## Pseudomonas putida Electron transport protein SCO1/SenC (PP_0111)

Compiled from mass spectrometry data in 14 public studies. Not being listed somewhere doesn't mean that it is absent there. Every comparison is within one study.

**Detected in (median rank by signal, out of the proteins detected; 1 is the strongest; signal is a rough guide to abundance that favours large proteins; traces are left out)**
cultured cells [no. 1100 of 2000 (14 studies, middle half 900 to 1200)]

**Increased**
CRISPRi PP_0368+PP_0528+PP_0812 vs control strain [Pseudomonas putida KT2440 CRISPRi strains engineered for isoprenol production]: 1.7-fold (n=3)
CRISPRi PP_0814+PP_0815+PP_1506 vs control strain [Pseudomonas putida KT2440 CRISPRi strains engineered for isoprenol production]: 1.6-fold (n=3)

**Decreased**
CRISPRi PP_0368+PP_0751+PP_4189 vs control strain [Pseudomonas putida KT2440 CRISPRi strains engineered for isoprenol production]: 1.9-fold (n=3)